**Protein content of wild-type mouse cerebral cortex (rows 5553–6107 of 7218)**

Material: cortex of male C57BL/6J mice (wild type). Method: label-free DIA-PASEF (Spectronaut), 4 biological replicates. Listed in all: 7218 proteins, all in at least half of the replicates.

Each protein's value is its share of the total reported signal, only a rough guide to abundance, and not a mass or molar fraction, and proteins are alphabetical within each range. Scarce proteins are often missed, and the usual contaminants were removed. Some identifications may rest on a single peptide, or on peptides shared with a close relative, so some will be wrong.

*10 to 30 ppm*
gene_name,protein
5031439G07Rik,"Isoform of Q3UE31, RIKEN cDNA 5031439G07 gene"
Aass,"Alpha-aminoadipic semialdehyde synthase, mitochondrial"
Aatk,Serine/threonine-protein kinase LMTK1
Abca2,ATP-binding cassette sub-family A member 2
Abcc4,ATP-binding cassette sub-family C member 4
Abcg1,ATP-binding cassette sub-family G member 1
Abhd3,Phospholipase ABHD3
Abhd5,1-acylglycerol-3-phosphate O-acyltransferase ABHD5
Abl2,Tyrosine-protein kinase ABL2
Actmap,Actin maturation protease
Adck5,Uncharacterized aarF domain-containing protein kinase 5
Adcy7,Adenylate cyclase type 7
Aff4,AF4/FMR2 family member 4
Agtpbp1,Cytosolic carboxypeptidase 1
Ahdc1,Transcription factor Gibbin
Aig1,Androgen-induced gene 1 protein
Aldh1l2,Mitochondrial 10-formyltetrahydrofolate dehydrogenase
Alg1,Chitobiosyldiphosphodolichol beta-mannosyltransferase
Anapc5,Anaphase-promoting complex subunit 5
Ankle2,Ankyrin repeat and LEM domain-containing protein 2
Ankrd12,Ankyrin repeat domain 12
Ankrd13a,Ankyrin repeat domain-containing protein 13A
Ankrd17,Ankyrin repeat domain-containing protein 17
Ankrd27,Ankyrin repeat domain-containing protein 27
Ankrd44,Serine/threonine-protein phosphatase 6 regulatory ankyrin repeat subunit B
Ankrd49,Ankyrin repeat domain-containing protein 49
Anks1a,Ankyrin repeat and SAM domain-containing protein 1A
Ano10,Anoctamin-10
Anxa4,Annexin A4
Apba3,Amyloid-beta A4 precursor protein-binding family A member 3
Apip,Methylthioribulose-1-phosphate dehydratase
Apoc3,Apolipoprotein C-III
Arhgap12,Rho GTPase-activating protein 12
Arhgap17,Rho GTPase-activating protein 17
Arhgap6,Rho GTPase-activating protein 6
Arl2bp,ADP-ribosylation factor-like protein 2-binding protein
Armc9,LisH domain-containing protein ARMC9
Armh3,Armadillo-like helical domain-containing protein 3
Arnt2,Aryl hydrocarbon receptor nuclear translocator 2
Arrb2,Beta-arrestin-2
Asah2,Neutral ceramidase
Atg12,Ubiquitin-like protein ATG12
Atg13,Autophagy-related protein 13
Atn1,Atrophin-1
Atp11b,Phospholipid-transporting ATPase IF
Atp6v0a2,V-type proton ATPase 116 kDa subunit a 2
Atrn,Attractin
Atxn1l,Ataxin-1-like
Aup1,Lipid droplet-regulating VLDL assembly factor AUP1
AW551984,Expressed sequence AW551984
Azi2,5-azacytidine-induced protein 2
B3gat3,Galactosylgalactosylxylosylprotein 3-beta-glucuronosyltransferase 3
B3glct,"Beta-1,3-glucosyltransferase"
Bag1,BAG family molecular chaperone regulator 1
Bbs1,BBSome complex member BBS1
Bloc1s1,Biogenesis of lysosome-related organelles complex 1 subunit 1
Bloc1s4,Biogenesis of lysosome-related organelles complex 1 subunit 4
Bltp1,Bridge-like lipid transfer protein family member 1
Bmpr1a,Bone morphogenetic protein receptor type-1A
Bscl2,Seipin
Bzw2,eIF5-mimic protein 1
C9orf72,Guanine nucleotide exchange factor C9orf72 homolog
Cachd1,VWFA and cache domain-containing protein 1
Cacng7,Voltage-dependent calcium channel gamma-7 subunit
Cand2,Cullin-associated NEDD8-dissociated protein 2
Cartpt,Cocaine- and amphetamine-regulated transcript protein
Ccdc39,Coiled-coil domain-containing protein 39
Ccdc85c,Coiled-coil domain-containing protein 85C
Ccdc91,Coiled-coil domain-containing protein 91
Ccnyl1,Cyclin-Y-like protein 1
Cdc42ep1,"Isoform of Q91W92, Cdc42 effector protein 1"
Cdc42se2,CDC42 small effector protein 2
Cdc5l,Cell division cycle 5-like protein
Cdh15,Cadherin-15
Cdk11b,Cyclin-dependent kinase 11B
Cemip2,Cell surface hyaluronidase
Cers4,Ceramide synthase 4
Cfap298,Cilia- and flagella-associated protein 298
Cfd,Complement factor D
Chadl,Chondroadherin-like protein
Chchd1,Small ribosomal subunit protein mS37
Ciao3,Cytosolic iron-sulfur assembly component 3
Clic6,Chloride intracellular channel protein 6
Clmp,CXADR-like membrane protein
Cln6,"Isoform of Q3U466, Ceroid-lipofuscinosis, neuronal 6"
Clptm1l,Lipid scramblase CLPTM1L
Cnot3,CCR4-NOT transcription complex subunit 3
Cnst,Consortin
Cog1,Conserved oligomeric Golgi complex subunit 1
Cog8,Conserved oligomeric Golgi complex subunit 8
Cops7b,COP9 signalosome complex subunit 7b
Cox15,Heme A synthase COX15
Cp,Ceruloplasmin
Cpeb4,Cytoplasmic polyadenylation element-binding protein 4
Cpne8,Copine-8
Cracd,Capping protein-inhibiting regulator of actin dynamics
Cradd,Death domain-containing protein CRADD
Crhbp,Corticotropin-releasing factor-binding protein
Crppa,D-ribitol-5-phosphate cytidylyltransferase
Csmd1,CUB and sushi domain-containing protein 1
Ctnna1,Catenin alpha-1
Ctsf,Cathepsin F
Ctu2,Cytoplasmic tRNA 2-thiolation protein 2
Cwf19l1,CWF19-like protein 1
Cxxc1,CXXC-type zinc finger protein 1
D3Ertd751e,UPF0462 protein C4orf33 homolog
Dact3,Dapper homolog 3
Dapk3,Death-associated protein kinase 3
Dbh,Dopamine beta-hydroxylase
Dcaf6,DDB1- and CUL4-associated factor 6
Dcc,Netrin receptor DCC
Dcun1d3,DCN1-like protein 3
Dcxr,L-xylulose reductase
Ddx18,ATP-dependent RNA helicase DDX18
Dennd5b,DENN domain-containing protein 5B
Dennd6b,Protein DENND6B
Derpc,Decreased expression in renal and prostate cancer protein
Dgcr2,Integral membrane protein DGCR2/IDD
Dhrs11,Dehydrogenase/reductase SDR family member 11
Dnajb12,DnaJ homolog subfamily B member 12
Dnajc16,DnaJ homolog subfamily C member 16
Dnajc27,DnaJ homolog subfamily C member 27
Dnmt1,DNA (cytosine-5)-methyltransferase 1
Dock1,Dedicator of cytokinesis protein 1
Dph1,2-(3-amino-3-carboxypropyl)histidine synthase subunit 1
Dph5,Diphthine methyl ester synthase
Drd1,D(1A) dopamine receptor
Dusp22,Dual specificity protein phosphatase 22
Dvl1,Segment polarity protein dishevelled homolog DVL-1
Dym,Dymeclin
Dync2i1,Cytoplasmic dynein 2 intermediate chain 1
Ecd,Protein ecdysoneless homolog
Edc4,"Isoform of Q3UJB9, Enhancer of mRNA decapping 4, isoform CRA_b"
Edil3,EGF-like repeat and discoidin I-like domain-containing protein 3
Eef1akmt2,EEF1A lysine methyltransferase 2
Egln1,Egl nine homolog 1
Eif2a,Eukaryotic translation initiation factor 2A
Eif4enif1,Eukaryotic translation initiation factor 4E transporter
Eif5a2,Eukaryotic translation initiation factor 5A-2
Enc1,Ectoderm-neural cortex protein 1
Endog,"Endonuclease G, mitochondrial"
Enpp1,Ectonucleotide pyrophosphatase/phosphodiesterase family member 1
Epb41l4b,"Isoform of Q9JMC8, Band 4.1-like protein 4B"
Epg5,Ectopic P granules protein 5 homolog
Ephb3,Ephrin type-B receptor 3
Ercc4,DNA repair endonuclease XPF
Exd2,Exonuclease 3'-5' domain-containing protein 2
Exosc6,Exosome complex component MTR3
Extl3,Exostosin-like 3
F2,Prothrombin
Fam163b,Protein FAM163B
Fam174a,Membrane protein FAM174A
Fam185a,Protein FAM185A
Far1,Fatty acyl-CoA reductase 1
Fars2,"Phenylalanine--tRNA ligase, mitochondrial"
Fbxl4,F-box/LRR-repeat protein 4
Fbxw5,F-box/WD repeat-containing protein 5
Fchsd2,F-BAR and double SH3 domains protein 2
Fdft1,Squalene synthase
Fer,Tyrosine-protein kinase Fer
Fermt3,Fermitin family homolog 3
Fetub,Fetuin-B
Fkbp15,FK506-binding protein 15
Fkbp5,Peptidyl-prolyl cis-trans isomerase FKBP5
Fkbpl,FK506-binding protein-like
Flrt1,Leucine-rich repeat transmembrane protein FLRT1
Flvcr1,Choline/ethanolamine transporter FLVCR1
Frs2,Fibroblast growth factor receptor substrate 2
Fstl5,Follistatin-related protein 5
Fundc1,FUN14 domain-containing protein 1
Fut8,"Alpha-(1,6)-fucosyltransferase"
Galns,N-acetylgalactosamine-6-sulfatase
Galnt2,Polypeptide N-acetylgalactosaminyltransferase 2
Ganc,"Isoform of Q8BVW0, Neutral alpha-glucosidase C"
Gas2l1,GAS2-like protein 1
Gatad2a,Transcriptional repressor p66 alpha
Gcc2,GRIP and coiled-coil domain-containing protein 2
Gcsh,"Glycine cleavage system H protein, mitochondrial"
Glyctk,"Isoform of Q8QZY2, Glycerate kinase"
Gne,Bifunctional UDP-N-acetylglucosamine 2-epimerase/N-acetylmannosamine kinase
Gng8,Guanine nucleotide-binding protein G(I)/G(S)/G(O) subunit gamma-8
Gnpat,Dihydroxyacetone phosphate acyltransferase
Gns,N-acetylglucosamine-6-sulfatase
Golga3,"Isoform of P55937, Golgin subfamily A member 3"
Gorasp1,Golgi reassembly-stacking protein 1
Gosr2,Golgi SNAP receptor complex member 2
Gpr17,Uracil nucleotide/cysteinyl leukotriene receptor
Gpr89,Golgi pH regulator
Gps2,G protein pathway suppressor 2
Grid2,"Glutamate receptor ionotropic, delta-2"
Grik2,"Glutamate receptor ionotropic, kainate 2"
Gstm4,Glutathione S-transferase Mu 4
Gtf3c1,General transcription factor 3C polypeptide 1
Gtpbp3,"5-taurinomethyluridine-[tRNA] synthase subunit GTPB3, mitochondrial"
Hcrt,Hypocretin neuropeptide precursor
Hdac1,Histone deacetylase 1
Hectd1,"Isoform of Q69ZR2, E3 ubiquitin-protein ligase HECTD1"
Hecw2,E3 ubiquitin-protein ligase HECW2
Herc3,Hect domain and RLD 3
Hexim1,Protein HEXIM1
Hhatl,Protein-cysteine N-palmitoyltransferase HHAT-like protein
Hmgcs2,"Hydroxymethylglutaryl-CoA synthase, mitochondrial"
Hmgn5,High mobility group nucleosome-binding domain-containing protein 5
Hspa13,Heat shock 70 kDa protein 13
Htra1,Serine protease HTRA1
Iah1,Isoamyl acetate-hydrolyzing esterase 1 homolog
Iap,IgE-binding protein
Ift25,Intraflagellar transport protein 25 homolog
Igkc,Immunoglobulin kappa constant
Ilkap,Integrin-linked kinase-associated serine/threonine phosphatase 2C
Ints3,Integrator complex subunit 3
Irf2bpl,Probable E3 ubiquitin-protein ligase IRF2BPL
Irs2,Insulin receptor substrate 2
Itfg2,KICSTOR complex protein ITFG2
Itga1,Integrin alpha-1
Itih2,Inter-alpha-trypsin inhibitor heavy chain H2
Itpr2,"Inositol 1,4,5-trisphosphate-gated calcium channel ITPR2"
Ivns1abp,Influenza virus NS1A-binding protein homolog
Jam2,Junctional adhesion molecule B
Jup,Junction plakoglobin
Kcna3,Potassium voltage-gated channel subfamily A member 3
Kcnd3,A-type voltage-gated potassium channel KCND3
Kcnh2,Voltage-gated inwardly rectifying potassium channel KCNH2
Kcnmb4,Calcium-activated potassium channel subunit beta-4
Kcnq3,Potassium voltage-gated channel subfamily KQT member 3
Kidins220,"Isoform of E9Q9B7, Kinase D-interacting substrate 220"
Kifc2,"Isoform of O08672, Kinesin-like protein"
Kirrel3,Kin of IRRE-like protein 3
Klhl9,Kelch-like protein 9
Kng1,Kininogen-1
Krit1,Krev interaction trapped protein 1
Lage3,EKC/KEOPS complex subunit Lage3
Larp4,La-related protein 4
Lbr,Delta(14)-sterol reductase LBR
Lgi4,Leucine-rich repeat LGI family member 4
Lhfpl4,LHFPL tetraspan subfamily member 4 protein
Lima1,LIM domain and actin-binding protein 1
Lmcd1,LIM and cysteine-rich domains protein 1
Lrch2,Leucine-rich repeat and calponin homology domain-containing protein 2
Lrrc8b,Volume-regulated anion channel subunit LRRC8B
Ltn1,E3 ubiquitin-protein ligase listerin
Luzp2,Leucine zipper protein 2
Lyar,Cell growth-regulating nucleolar protein
Lyrm7,Complex III assembly factor LYRM7
Lyst,"Isoform of P97412, Lysosomal trafficking regulator, isoform CRA_a"
Mad1l1,Mitotic spindle assembly checkpoint protein MAD1
Magt1,Dolichyl-diphosphooligosaccharide--protein glycosyltransferase subunit MAGT1
Man2b1,Lysosomal alpha-mannosidase
Maneal,"Glycoprotein endo-alpha-1,2-mannosidase-like protein"
Map4k2,Mitogen-activated protein kinase kinase kinase kinase 2
Mapk8ip2,C-Jun-amino-terminal kinase-interacting protein 2
Mapkap1,Target of rapamycin complex 2 subunit MAPKAP1
Mbd2,Methyl-CpG-binding domain protein 2
Mcub,"Calcium uniporter regulatory subunit MCUb, mitochondrial"
Mdk,Midkine
Med21,Mediator of RNA polymerase II transcription subunit 21
Med27,Mediator of RNA polymerase II transcription subunit 27
Med28,Mediator of RNA polymerase II transcription subunit 28
Meis2,Homeobox protein Meis2
Mettl3,N(6)-adenosine-methyltransferase catalytic subunit METTL3
Mid2,Probable E3 ubiquitin-protein ligase MID2
Mipep,Mitochondrial intermediate peptidase
Mix23,Protein MIX23
Mkln1,Muskelin
Mlip,Muscular LMNA-interacting protein
Mmp17,Matrix metalloproteinase-17
Mms19,MMS19 nucleotide excision repair protein homolog
Mocs2,Molybdopterin synthase catalytic subunit
Mrc1,Macrophage mannose receptor 1
Mrfap1,MORF4 family-associated protein 1
Mrpl10,Large ribosomal subunit protein uL10m
Mrpl19,Large ribosomal subunit protein bL19m
Mrpl27,Large ribosomal subunit protein bL27m
Mrpl33,Large ribosomal subunit protein bL33m
Mrpl41,Large ribosomal subunit protein mL41
Mrps30,Large ribosomal subunit protein mL65
Mrps35,Small ribosomal subunit protein mS35
Mrs2,"Magnesium transporter MRS2 homolog, mitochondrial"
Msto1,Protein misato homolog 1
Mtif2,"Translation initiation factor IF-2, mitochondrial"
Mtm1,Myotubularin
Mtmr12,Myotubularin-related protein 12
Mtmr2,"Phosphatidylinositol-3,5-bisphosphate 3-phosphatase MTMR2"
Mtmr3,"Phosphatidylinositol-3,5-bisphosphate 3-phosphatase MTMR3"
Mtss1,Protein MTSS 1
Mvk,Mevalonate kinase
Mvp,"Isoform of Q9EQK5, Major vault protein"
Myadml2,Myeloid-associated differentiation marker-like protein 2
Myo1c,Unconventional myosin-Ic
Myorg,Myogenesis-regulating glycosidase
Nacad,NAC-alpha domain-containing protein 1
Nadk,NAD kinase
Nat10,RNA cytidine acetyltransferase
Ncoa1,Nuclear receptor coactivator 1
Ncoa2,Nuclear receptor coactivator 2
Ncoa7,Nuclear receptor coactivator 7
Ncor1,"Isoform of Q60974, Nuclear receptor co-repressor 1, isoform CRA_a"
Ndfip1,NEDD4 family-interacting protein 1
Ndufaf6,"NADH dehydrogenase (ubiquinone) complex I, assembly factor 6"
Necab3,N-terminal EF-hand calcium-binding protein 3
Nectin2,Nectin-2
Neo1,"Isoform of P97798, Neogenin"
Nfat5,Nuclear factor of activated T-cells 5
Ngb,Neuroglobin
Nhp2,H/ACA ribonucleoprotein complex subunit 2
Nhsl1,"Isoform of Q8CAF4, NHS-like protein 1"
Nmnat3,Nicotinamide/nicotinic acid mononucleotide adenylyltransferase 3
Nop16,Nucleolar protein 16
Nosip,Nitric oxide synthase-interacting protein
Npepl1,Probable aminopeptidase NPEPL1
Npl,N-acetylneuraminate lyase
Npr2,Atrial natriuretic peptide receptor 2
Nr1d1,Nuclear receptor subfamily 1 group D member 1
Nr2c2,Nuclear receptor subfamily 2 group C member 2
Nr3c1,Glucocorticoid receptor
Nrbf2,Nuclear receptor-binding factor 2
Nsun2,RNA cytosine C(5)-methyltransferase NSUN2
Nub1,NEDD8 ultimate buster 1
Nubp1,Cytosolic Fe-S cluster assembly factor NUBP1
Nudt19,Acyl-coenzyme A diphosphatase NUDT19
Numa1,Nuclear mitotic apparatus protein 1
Nup160,Nuclear pore complex protein Nup160
Osbpl11,Oxysterol-binding protein-related protein 11
Otud3,OTU domain-containing protein 3
P4htm,Transmembrane prolyl 4-hydroxylase
Pan3,PAN2-PAN3 deadenylation complex subunit Pan3
Pank2,"Pantothenate kinase 2, mitochondrial"
Paqr4,Progestin and adipoQ receptor family member 4
Paxbp1,PAX3- and PAX7-binding protein 1
Pcdha12,Protocadherin alpha 12
Pcdhgc3,Protocadherin gamma C3
Pcna,Proliferating cell nuclear antigen
Pcyt1a,Choline-phosphate cytidylyltransferase A
Pde4dip,"Isoform of Q80YT7, Myomegalin"
Pde8a,"High affinity cAMP-specific and IBMX-insensitive 3',5'-cyclic phosphodiesterase 8A"
Pde8b,"High affinity cAMP-specific and IBMX-insensitive 3',5'-cyclic phosphodiesterase 8B"
Pex19,Peroxisomal biogenesis factor 19
Pf4,Platelet factor 4
Pggt1b,Geranylgeranyl transferase type-1 subunit beta
Phax,Phosphorylated adapter RNA export protein
Phf3,PHD finger protein 3
Phip,PH-interacting protein
Phka2,"Phosphorylase b kinase regulatory subunit alpha, liver isoform"
Phlpp2,PH domain leucine-rich repeat-containing protein phosphatase 2
Phyh,"Phytanoyl-CoA dioxygenase, peroxisomal"
Phyhd1,Phytanoyl-CoA dioxygenase domain-containing protein 1
Pi4kb,Phosphatidylinositol 4-kinase beta
Pik3cb,"Phosphatidylinositol 4,5-bisphosphate 3-kinase catalytic subunit beta isoform"
Plcd3,"1-phosphatidylinositol 4,5-bisphosphate phosphodiesterase delta-3"
Plek,Pleckstrin
Plekhm2,Pleckstrin homology domain-containing family M member 2
Plg,Plasminogen
Plxdc1,Plexin domain-containing protein 1
Pnkp,Bifunctional polynucleotide phosphatase/kinase
Pno1,RNA-binding protein PNO1
Pnoc,Prepronociceptin
Pnpla6,Patatin-like phospholipase domain-containing protein 6
Poldip3,Polymerase delta-interacting protein 3
Polr1c,DNA-directed RNA polymerases I and III subunit RPAC1
Polr1d,DNA-directed RNA polymerases I and III subunit RPAC2
Polr2g,DNA-directed RNA polymerase II subunit RPB7
Polr3a,DNA-directed RNA polymerase subunit
Pomp,Proteasome maturation protein
Ppbp,"Chemokine (C-X-C motif) ligand 7, isoform CRA_b"
Ppcs,Phosphopantothenate--cysteine ligase
Ppil2,RING-type E3 ubiquitin-protein ligase PPIL2
Ppip5k2,Inositol hexakisphosphate and diphosphoinositol-pentakisphosphate kinase 2
Ppp1r14b,Protein phosphatase 1 regulatory subunit 14B
Ppp1r14c,Protein phosphatase 1 regulatory subunit 14C
Ppp1r3g,Protein phosphatase 1 regulatory subunit 3G
Ppwd1,Peptidylprolyl isomerase domain and WD repeat-containing protein 1
Prex2,"Phosphatidylinositol 3,4,5-trisphosphate-dependent Rac exchanger 2 protein"
Prom1,Prominin-1
Ptcd2,"Pentatricopeptide repeat-containing protein 2, mitochondrial"
Pter,N-acetyltaurine hydrolase
Ptpn3,Tyrosine-protein phosphatase non-receptor type 3
Ptpn6,Tyrosine-protein phosphatase non-receptor type 6
Pus1,Pseudouridylate synthase 1 homolog
Q91WE4,UPF0729 protein C18orf32 homolog
Q922M7,Ashwin
Q9CWU4,UPF0690 protein C1orf52 homolog
Qrich1,Transcriptional regulator QRICH1
R3hdm2,R3H domain-containing protein 2
Ralgps1,Ras-specific guanine nucleotide-releasing factor RalGPS1
Ranbp10,Ran-binding protein 10
Ranbp9,Ran-binding protein 9
Rangrf,Ran guanine nucleotide release factor
Rapgef6,"Isoform of Q5NCJ1, Rap guanine nucleotide exchange factor (GEF) 6"
Rasa2,Ras GTPase-activating protein 2
Rasip1,Ras-interacting protein 1
Rassf2,Ras association domain-containing protein 2
Raver1,Ribonucleoprotein PTB-binding 1
Rbm22,Pre-mRNA-splicing factor RBM22
Rbm26,RNA-binding protein 26
Rbsn,Rabenosyn-5
Rbx1,E3 ubiquitin-protein ligase RBX1
Retreg2,Reticulophagy regulator 2
Rhobtb2,Rho-related BTB domain-containing protein 2
Rims4,Regulating synaptic membrane exocytosis protein 4
Riox1,Ribosomal oxygenase 1
Rit2,GTP-binding protein Rit2
Rnasel,2-5A-dependent ribonuclease
Rnf13,E3 ubiquitin-protein ligase RNF13
Rnf157,E3 ubiquitin ligase Rnf157
Rnf20,E3 ubiquitin-protein ligase BRE1A
Rnf40,E3 ubiquitin-protein ligase BRE1B
Rnft2,RING finger and transmembrane domain-containing protein 2
RO60,RNA-binding protein Ro60
Rpap3,RNA polymerase II-associated protein 3
Rprd1a,Regulation of nuclear pre-mRNA domain-containing protein 1A
Rtl8b,CAAX box 1 homolog A (Human)
Rxrb,Retinoic acid receptor RXR-beta
S100a9,Protein S100-A9
S1pr5,Sphingosine 1-phosphate receptor 5
Sap18,Histone deacetylase complex subunit SAP18
Scd2,Stearoyl-CoA desaturase 2
Sdf4,45 kDa calcium-binding protein
Sdk2,Protein sidekick-2
Sec11a,Signal peptidase complex catalytic subunit SEC11A
Sec14l1,SEC14-like protein 1
Sec24d,"Sec24-related gene family, member D (S. cerevisiae)"
Sema6b,Semaphorin-6B
Serpine2,Glia-derived nexin
Serping1,Plasma protease C1 inhibitor
Sfxn4,Sideroflexin-4
Sh3pxd2a,SH3 and PX domain-containing protein 2A
Shisa6,Protein shisa-6
Sin3b,Paired amphipathic helix protein Sin3b
Slc15a2,Solute carrier family 15 member 2
Slc16a3,Monocarboxylate transporter 4
Slc1a1,Excitatory amino acid transporter 3
Slc25a29,Mitochondrial basic amino acids transporter
Slc25a35,Solute carrier family 25 member 35
Slc4a1ap,"Solute carrier family 4 (anion exchanger), member 1, adaptor protein"
Slc7a1,High affinity cationic amino acid transporter 1
Slc7a2,Cationic amino acid transporter 2
Slc8a3,Sodium/calcium exchanger 3
Slc9a7,Sodium/hydrogen exchanger 7
Slitrk1,SLIT and NTRK-like protein 1
Slitrk4,SLIT and NTRK-like protein 4
Sltm,SAFB-like transcription modulator
Smap,Small acidic protein
Smarca4,"Isoform of Q3TKT4, Transcription activator BRG1"
Smarcal1,SWI/SNF-related matrix-associated actin-dependent regulator of chromatin subfamily A-like protein 1
Smg8,Nonsense-mediated mRNA decay factor SMG8
Smim1,Small integral membrane protein 1
Smpd2,Sphingomyelin phosphodiesterase 2
Smpd4,Sphingomyelin phosphodiesterase 4
Smug1,Single-strand selective monofunctional uracil DNA glycosylase
Sorbs3,Vinexin
Sorl1,Sortilin-related receptor
Sos2,Son of sevenless homolog 2
Spats2l,SPATS2-like protein
Spin1,Spindlin-1
Spryd3,SPRY domain-containing 3
Srrm1,Serine/arginine repetitive matrix protein 1
Ss18l1,Calcium-responsive transactivator
Sstr2,Somatostatin receptor type 2
Stac2,SH3 and cysteine-rich domain-containing protein 2
Stag2,Cohesin subunit SA-2
Stau2,Double-stranded RNA-binding protein Staufen homolog 2
Ston2,Stonin-2
Sts,Steryl-sulfatase
Sugp1,SURP and G-patch domain-containing protein 1
Syndig1,Synapse differentiation-inducing gene protein 1
Syne2,Nesprin-2
Syt17,Synaptotagmin-17
Tab1,TGF-beta-activated kinase 1 and MAP3K7-binding protein 1
Tamalin,General receptor for phosphoinositides 1-associated scaffold protein
Tars2,"Threonine--tRNA ligase, mitochondrial"
Tbc1d10a,TBC1 domain family member 10A
Tbc1d22b,"TBC1 domain family, member 22B"
Tbc1d8b,TBC1 domain family member 8B
Tbl1xr1,F-box-like/WD repeat-containing protein TBL1XR1
Tbl2,Transducin beta-like protein 2
Tcf20,Transcription factor 20
Tcof1,Treacle protein
Tdrp,Testis development-related protein
Terf2,Telomeric repeat-binding factor 2
Tfip11,Tuftelin-interacting protein 11
Tha1,L-threonine aldolase
Thoc5,THO complex subunit 5 homolog
Timm21,Mitochondrial import inner membrane translocase subunit Tim21
Tle4,Transducin-like enhancer protein 4
Tlk2,"Isoform of O55047, Serine/threonine-protein kinase tousled-like 2"
Tma7,Translation machinery-associated protein 7
Tmcc2,Transmembrane and coiled-coil domains protein 2
Tmcc3,Transmembrane and coiled-coil domain protein 3
Tmeff2,Tomoregulin-2
Tmem106b,Transmembrane protein 106B
Tmem181a,Transmembrane protein 181A
Tmem229a,Transmembrane protein 229A
Tmem230,Transmembrane protein 230
Tmem47,Transmembrane protein 47
Tmem62,Transmembrane protein 62
Tmem70,"Transmembrane protein 70, mitochondrial"
Tmf1,TATA element modulatory factor
Tmppe,Transmembrane protein with metallophosphoesterase domain
Top3b,DNA topoisomerase 3-beta-1
Trappc12,Trafficking protein particle complex subunit 12
Trir,Telomerase RNA component interacting RNase
Trrap,"Isoform of Q80YV3, Transformation/transcription domain-associated protein"
Tsc22d2,TSC22 domain family protein 2
Tspan33,Tetraspanin-33
Ttbk2,Tau-tubulin kinase 2
Ttc27,Tetratricopeptide repeat protein 27
Ttc38,Tetratricopeptide repeat protein 38
Tub,Tubby protein
Tusc2,Tumor suppressor candidate 2
Txlna,Alpha-taxilin
Tyw5,tRNA wybutosine-synthesizing protein 5
Ube4a,"Isoform of E9Q735, Ubiquitin conjugation factor E4 A"
Ubr2,E3 ubiquitin-protein ligase UBR2
Ubr3,E3 ubiquitin-protein ligase UBR3
Ubxn4,"Isoform of Q8VCH8, UBX domain containing 2, isoform CRA_a"
Uevld,Ubiquitin-conjugating enzyme E2 variant 3
Uhrf1bp1,UHRF1 (ICBP90)-binding protein 1
Uhrf2,E3 ubiquitin-protein ligase UHRF2
Ulk3,Serine/threonine-protein kinase ULK3
Unc119,Protein unc-119 homolog A
Upf3b,UPF3 regulator of nonsense transcripts homolog B (yeast)
Use1,Vesicle transport protein USE1
Usp19,Ubiquitin carboxyl-terminal hydrolase 19
Usp47,Ubiquitin carboxyl-terminal hydrolase 47
Usp53,Ubiquitin carboxyl-terminal hydrolase 53
Vamp8,Vesicle-associated membrane protein 8
Vav3,Guanine nucleotide exchange factor VAV3
Vcpkmt,Protein N-lysine methyltransferase METTL21D
Vezt,Vezatin
Vkorc1l1,Vitamin K epoxide reductase complex subunit 1-like protein 1
Vps13d,Vacuolar protein sorting 13D
Vps26c,Vacuolar protein sorting-associated protein 26C
Vps72,Vacuolar protein sorting-associated protein 72 homolog
Vrk1,Serine/threonine-protein kinase VRK1
Vwa5b1,von Willebrand factor A domain-containing protein 5B1
Washc3,WASH complex subunit 3
Wdr12,Ribosome biogenesis protein WDR12
Wdr18,WD repeat-containing protein 18
Wdr33,pre-mRNA 3' end processing protein WDR33
Wdr43,WD repeat-containing protein 43
Wdr6,tRNA (34-2'-O)-methyltransferase regulator WDR6
Wdr73,Integrator complex assembly factor WDR73
Wnk3,Serine/threonine-protein kinase WNK3
Xpot,"Isoform of Q9CRT8, Exportin-T"
Yars2,"Tyrosine--tRNA ligase, mitochondrial"
Yes1,Tyrosine-protein kinase Yes
Yif1a,Protein YIF1A
Ythdf1,YTH domain-containing family protein 1
Yy1,Transcriptional repressor protein YY1
Zfyve27,Protrudin
Zmat2,Zinc finger matrin-type protein 2
Zmat4,Zinc finger matrin-type protein 4
Zmynd11,Zinc finger MYND domain-containing protein 11
Znf532,Zinc finger protein 532
Zrsr2-ps1,U2 small nuclear ribonucleoprotein auxiliary factor 35 kDa subunit-related protein 2-like